Title: Mus musculus Grpel1 – GrpE protein homolog 1, mitochondrial [Q99LP6] (entries 1 to 230 of 461)

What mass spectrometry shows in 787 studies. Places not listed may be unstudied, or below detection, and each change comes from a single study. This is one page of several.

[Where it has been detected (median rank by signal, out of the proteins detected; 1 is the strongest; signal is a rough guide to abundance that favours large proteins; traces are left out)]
- kidney medullary cells: no. 190 of 4200 (1 study)
- KP-1 cells: no. 170 of 3600 (1 study)
- KPK cells: no. 250 of 3700 (1 study)
- small cell lung cancer cells: no. 320 of 5700 (1 study)
- hepatoma cells: no. 410 of 8600 (1 study)
- colon epithelium (Mus musculus with Citrobacter rodentium): no. 380 of 6300 (1 study)
- orthotopic ovarian tumor: no. 150 of 930 (1 study)
- Hoxb8 progenitor cells: no. 340 of 4800 (1 study)
- Y1 cells: no. 300 of 3400 (1 study)
- intestinal crypts: no. 330 of 4100 (1 study)
- left ventricle: no. 360 of 4600 (7 studies, 120 to 510)
- kidney tubules: no. 410 of 6100 (2 studies, 400 to 420)
- MEF cells: no. 380 of 5100 (1 study)
- BMA3.1A7 cells: no. 410 of 5500 (1 study)
- right ventricle: no. 400 of 4800 (4 studies, 340 to 510)
- LM3 cells: no. 460 of 5800 (1 study)
- brown adipose tissue: no. 370 of 3800 (12 studies, middle half 310 to 510)
- adipose tissue: no. 490 of 6500 (1 study)
- Neuro-2a cells: no. 450 of 5200 (4 studies, 390 to 550)
- lung fibroblasts: no. 530 of 7100 (1 study)
- hepatocytes: no. 400 of 3900 (5 studies, 270 to 840)
- RIL-175 cells: no. 280 of 1900 (1 study)
- mini-oocytes: no. 520 of 6000 (1 study)
- GT1-7 cells: no. 420 of 3700 (1 study)
- lung adenocarcinoma cells: no. 530 of 5500 (1 study)
- primary myoblasts: no. 520 of 5000 (2 studies, 400 to 640)
- mIMCD-3 cells: no. 520 of 5100 (2 studies, 410 to 630)
- intestinal epithelial cells: no. 640 of 7300 (1 study)
- hematopoietic progenitor cells: no. 610 of 6600 (1 study)
- immortalized bone marrow-derived macrophages: no. 510 of 4400 (5 studies, 390 to 960)
- NSC-34 cells: no. 610 of 6300 (1 study)
- pancreatic cancer cells: no. 670 of 7100 (1 study)
- heart: no. 460 of 3400 (35 studies, middle half 380 to 590)
- Hoxb8-derived neutrophils: no. 510 of 3900 (1 study)
- neuroblastoma tumor: no. 760 of 8200 (2 studies, 660 to 860)
- NIH-3T3 cells: no. 570 of 4600 (8 studies, middle half 520 to 810)
- primary hepatocytes: no. 600 of 4900 (2 studies, 340 to 860)
- heart left ventricle: no. 440 of 2500 (8 studies, middle half 370 to 480)
- skeletal muscle fibers: no. 380 of 1800 (1 study)
- cultured hippocampal neurons: no. 590 of 4400 (1 study)
- osteoclasts: no. 520 of 3400 (1 study)
- fibroblasts: no. 710 of 6400 (2 studies, 630 to 790)
- BV-2 cells: no. 700 of 6000 (5 studies, 480 to 850)
- pancreatic cancer organoids: no. 650 of 5100 (1 study)
- intestine: no. 710 of 6000 (4 studies, 430 to 1800)
- cardiac outflow tract: no. 730 of 6200 (1 study)
- C2C12 myotubes: no. 560 of 3700 (4 studies, 440 to 840)
- cardiomyocytes: no. 370 of 1600 (4 studies, 210 to 1300)
- intestinal organoids: no. 630 of 4600 (3 studies, 600 to 790)
- colon epithelial cells: no. 670 of 4700 (5 studies, 400 to 1600)
- gonadal adipose tissue: no. 790 of 6400 (1 study)
- splenic red pulp macrophages: no. 790 of 6400 (1 study)
- MPC3 cells: no. 510 of 2500 (1 study)
- macrophages: no. 750 of 5500 (2 studies, 740 to 760)
- activated splenocytes: no. 720 of 5000 (1 study)
- CD8+ T cells: no. 830 of 6500 (14 studies, middle half 580 to 1200)
- thymus: no. 910 of 7800 (3 studies, 750 to 1500)
- neural stem cells: no. 610 of 3600 (4 studies, 450 to 2100)
- liver-recruited macrophages: no. 710 of 4600 (1 study)
- embryonic stem cells: no. 740 of 4900 (26 studies, middle half 560 to 840)
- liver: no. 710 of 4500 (97 studies, middle half 520 to 950)
- spinal cord stem cell cultures: no. 740 of 4900 (1 study)
- colon absorptive progenitor cells: no. 430 of 1600 (1 study)
- reprogrammed hepatocytes: no. 660 of 3800 (1 study)
- Pfa1 cells: no. 690 of 4100 (1 study)
- gastruloids: no. 780 of 5000 (1 study)
- Hoxb8-derived macrophages: no. 790 of 5100 (2 studies, 480 to 1100)
- immortalized macrophages: no. 650 of 3400 (2 studies, 260 to 1000)
- blood progenitor cells: no. 1000 of 8300 (1 study)
- renal proximal tubule cells: no. 500 of 2000 (1 study)
- diaphragm: no. 870 of 6100 (1 study)
- Purkinje cells: no. 580 of 2600 (1 study)
- LLC cells: no. 830 of 5500 (1 study)
- Hepa 1-6 cells: no. 890 of 6100 (2 studies, 620 to 1200)
- jejunum: no. 950 of 6700 (2 studies, 820 to 1100)
- Renca cells: no. 350 of 920 (1 study)
- mixed forebrain culture: no. 670 of 3300 (1 study)
- large intestine: no. 1000 of 7300 (1 study)
- cortical cultures: no. 770 of 4200 (1 study)
- RAW264.7 cells: no. 830 of 4900 (5 studies, 480 to 1100)
- fetal liver HSPCs: no. 730 of 3800 (1 study)
- blastocyst: no. 770 of 4200 (5 studies, 570 to 960)
- bEnd.3 cells: no. 880 of 5300 (2 studies, 660 to 1100)
- small intestine epithelium: no. 780 of 4200 (2 studies, 660 to 900)
- cultured microglia: no. 1000 of 7000 (1 study)
- pluripotent stem cells: no. 1000 of 7000 (1 study)
- colon crypt stem cells: no. 490 of 1600 (1 study)
- N9 microglia: no. 980 of 6300 (1 study)
- tenocytes: no. 970 of 6200 (1 study)
- stomach: no. 1100 of 7700 (3 studies, 990 to 1500)
- heart infarct border zone: no. 670 of 2900 (1 study)
- submandibular gland: no. 770 of 3900 (1 study)
- bone marrow-derived dendritic cells: no. 670 of 2900 (2 studies, 570 to 760)
- AML12 cells: no. 790 of 4100 (3 studies, 590 to 800)
- somites: no. 1100 of 7500 (1 study)
- kidney: no. 890 of 5100 (27 studies, middle half 670 to 1100)
- retinal progenitor cells: no. 870 of 4700 (1 study)
- small intestine: no. 980 of 6000 (2 studies, 750 to 1200)
- iKras PDAC cells: no. 910 of 5100 (1 study)
- muscle-tendon junction: no. 740 of 3400 (1 study)
- T cells: no. 1000 of 6100 (3 studies, 920 to 1300)
- soleus muscle: no. 830 of 4200 (7 studies, 560 to 1200)
- NCU10K cells: no. 780 of 3600 (1 study)
- lymph node T cells: no. 1100 of 7000 (1 study)
- sublingual gland: no. 820 of 3900 (1 study)
- liver sinusoidal endothelial cells: no. 1100 of 6500 (1 study)
- activated B cells: no. 1200 of 7800 (2 studies, 1000 to 1300)
- J774A.1 cells: no. 1000 of 5900 (1 study)
- gastric epithelial cells: no. 880 of 4400 (1 study)
- cortical cultures (Mus musculus with Human alphaherpesvirus 1): no. 860 of 4100 (1 study)
- MutuDC cells: no. 1100 of 6400 (1 study)
- anterior presomitic mesoderm: no. 1200 of 7500 (1 study)
- granulosa cells: no. 770 of 3200 (1 study)
- hematopoietic stem cells: no. 980 of 5100 (2 studies, 950 to 1000)
- bone marrow-derived dendritic cells (Mus musculus with Murine coronavirus): no. 700 of 2600 (1 study)
- head: no. 1100 of 5800 (1 study)
- colon enterocytes: no. 540 of 1500 (1 study)
- IMG microglial cells: no. 1200 of 7700 (2 studies, 880 to 1600)
- hippocampal neurons: no. 1200 of 7300 (2 studies, 650 to 1700)
- spermatogonia: no. 1100 of 5900 (2 studies, 930 to 1200)
- B16 cells: no. 1100 of 5600 (1 study)
- CGR8 cells: no. 1100 of 6000 (1 study)
- sperm: no. 920 of 4200 (3 studies, 100 to 1100)
- CD4+ T cells: no. 1200 of 6600 (8 studies, middle half 1100 to 1400)
- CT26 cells: no. 660 of 2100 (1 study)
- posterior presomitic mesoderm: no. 1300 of 7400 (1 study)
- embryo head: no. 1300 of 7400 (1 study)
- muscle: no. 870 of 3500 (2 studies, 600 to 1100)
- spinal cord neural stem cells: no. 1100 of 5400 (1 study)
- Ba/F3 cells: no. 1000 of 4900 (3 studies, 1000 to 1300)
- preosteoclasts: no. 1100 of 5600 (1 study)
- pericytes: no. 1000 of 5000 (1 study)
- colon (Mus musculus with Citrobacter rodentium): no. 1000 of 4700 (1 study)
- calvarial osteoblasts: no. 1000 of 4800 (1 study)
- ML-1 cells: no. 1300 of 7000 (1 study)
- skeletal muscle: no. 910 of 3600 (13 studies, middle half 790 to 1400)
- visceral adipose tissue: no. 1200 of 6300 (2 studies, 940 to 1500)
- spinal cord macrophages: no. 1400 of 8400 (1 study)
- embryonic fibroblasts: no. 1100 of 4800 (26 studies, middle half 820 to 1300)
- thalamus: no. 1400 of 8800 (1 study)
- bone marrow-derived macrophages: no. 1000 of 4300 (12 studies, middle half 710 to 1300)
- rectus femoris muscle: no. 800 of 2700 (1 study)
- left atrium: no. 1100 of 5300 (2 studies, 610 to 1600)
- astrocytes: no. 1300 of 6800 (2 studies, 1100 to 1500)
- 3T3-L1 adipocytes: no. 850 of 3000 (1 study)
- muscle satellite cells: no. 810 of 2700 (1 study)
- bone marrow pro/pre-B cells: no. 1000 of 4200 (1 study)
- gonadal white adipocytes: no. 1400 of 7600 (1 study)
- subcutaneous adipose tissue: no. 1200 of 6200 (2 studies, 940 to 1600)
- monocytic MDSCs: no. 680 of 1900 (1 study)
- dorsal root ganglion: no. 1400 of 7900 (3 studies, 1200 to 2500)
- bone marrow-derived macrophages (Mus musculus with Mycobacterium avium): no. 740 of 2100 (1 study)
- cytotoxic T cells: no. 1300 of 6600 (5 studies, 860 to 1600)
- podocytes: no. 1400 of 7400 (1 study)
- right atrium: no. 1200 of 5500 (2 studies, 670 to 1700)
- LSK hematopoietic stem and progenitor cells: no. 630 of 1500 (1 study)
- ventral tegmental area: no. 920 of 3200 (1 study)
- cerebral microvessels: no. 780 of 2300 (1 study)
- bone marrow inflammatory monocytes: no. 1300 of 6700 (1 study)
- C2C12 cells: no. 1300 of 6100 (2 studies, 800 to 1800)
- prefrontal cortex: no. 1200 of 5600 (4 studies, 860 to 2300)
- peritoneal macrophages: no. 1400 of 6800 (1 study)
- morula: no. 950 of 3300 (3 studies, 760 to 1300)
- alveolar macrophages: no. 1100 of 4000 (1 study)
- mast cells: no. 1400 of 6600 (1 study)
- ileum: no. 670 of 1600 (3 studies, 640 to 1500)
- colon: no. 1000 of 3600 (10 studies, middle half 860 to 1200)
- lymph node fibroblastic reticular cells: no. 880 of 2800 (1 study)
- subcutaneous white adipose tissue: no. 1300 of 6100 (3 studies, 730 to 1500)
- spleen B cells: no. 1300 of 5900 (2 studies, 1200 to 1400)
- pulmonary artery smooth muscle cells: no. 800 of 2200 (1 study)
- RAW264.7 cells (Mus musculus with Streptococcus suis): no. 910 of 2800 (1 study)
- proximal colon: no. 1300 of 5900 (1 study)
- pancreatic islets: no. 1300 of 5700 (6 studies, 1100 to 2500)
- MIN6 cells: no. 1300 of 5600 (2 studies, 1100 to 1600)
- Th2 cells: no. 1500 of 7200 (2 studies, 980 to 2000)
- spleen T cells: no. 1000 of 3300 (1 study)
- T-cell blasts: no. 1100 of 4100 (1 study)
- glomerulus: no. 1200 of 4200 (5 studies, 400 to 1600)
- olfactory bulb: no. 1300 of 5200 (2 studies, 1000 to 1600)
- full-grown oocytes: no. 1000 of 3200 (2 studies, 890 to 1100)
- aorta: no. 1200 of 4400 (3 studies, 820 to 2500)
- Pfa1 embryonic fibroblasts: no. 790 of 1900 (1 study)
- frontal cortex: no. 1300 of 5400 (2 studies, 960 to 1700)
- cecum: no. 1200 of 4200 (1 study)
- forebrain: no. 1200 of 4700 (2 studies, 1000 to 1500)
- Hoxb8-FL cells: no. 930 of 2600 (1 study)
- AML cells: no. 1400 of 5600 (1 study)
- tendon: no. 1100 of 3600 (1 study)
- marginal zone B cells: no. 1300 of 4900 (1 study)
- ovary: no. 1500 of 6900 (2 studies, 1400 to 1700)
- splenic marginal zone B cells: no. 1300 of 4900 (1 study)
- skin fibroblasts: no. 1400 of 5400 (1 study)
- pancreas: no. 1500 of 7000 (3 studies, 1200 to 1600)
- muscle stem cells: no. 1400 of 5900 (2 studies)
- reticulocytes: no. 830 of 2000 (1 study)
- MII oocytes: no. 1300 of 5200 (3 studies, 1200 to 1700)
- colon secretory progenitor cells: no. 630 of 1100 (1 study)
- skin: no. 1400 of 5400 (2 studies, 1300 to 1400)
- pre-B cells: no. 1000 of 3000 (2 studies)
- 8-cell embryo: no. 1200 of 3900 (2 studies, 960 to 1400)
- epididymal white adipose tissue: no. 1300 of 4800 (5 studies, 560 to 1700)
- oocytes and preimplantation embryos: no. 970 of 2600 (1 study)
- preCFU-E bone marrow progenitors: no. 1300 of 4400 (1 study)
- brain endothelial cells: no. 1300 of 4300 (5 studies, 760 to 1600)
- cortical neurons: no. 1400 of 5200 (8 studies, middle half 1000 to 1700)
- retina: no. 1300 of 4500 (12 studies, middle half 1100 to 1800)
- spleen: no. 1600 of 6300 (12 studies, middle half 900 to 1900)
- embryonic cerebral cortex: no. 1600 of 6200 (2 studies, 1300 to 1800)
- late 2-cell embryo: no. 1400 of 5200 (2 studies, 1400 to 1500)
- peritoneal exudate cells: no. 1400 of 4700 (1 study)
- pancreatic epithelial cells: no. 1500 of 5400 (1 study)
- femur: no. 1600 of 6200 (1 study)
- 2-cell embryo: no. 960 of 2200 (1 study)
- distal colon: no. 1600 of 6000 (1 study)
- testis: no. 1500 of 5100 (8 studies, middle half 1200 to 1900)
- late 1-cell embryo: no. 1500 of 5200 (2 studies, 1400 to 1600)
- embryo: no. 1500 of 5400 (2 studies, 1100 to 2000)
- 4-cell embryo: no. 1300 of 3600 (2 studies, 1100 to 1400)
- bone marrow: no. 1400 of 4400 (4 studies, 1000 to 2100)
- cerebellum: no. 1600 of 6000 (7 studies, 1300 to 2400)
- B16-F10 cells: no. 1800 of 7400 (1 study)
- back skin: no. 1300 of 3600 (1 study)
- kidney glomerulus: no. 2000 of 8800 (1 study)
- pelvis: no. 1700 of 6100 (1 study)
- pancreatic beta cells: no. 1100 of 2700 (2 studies, 260 to 2000)
- brain: no. 1500 of 4700 (42 studies, middle half 1200 to 1700)
- B cells: no. 1700 of 6000 (3 studies, 1700 to 1800)
- forebrain excitatory neurons: no. 1500 of 4700 (1 study)
- oocytes: no. 1200 of 2800 (4 studies, 720 to 1500)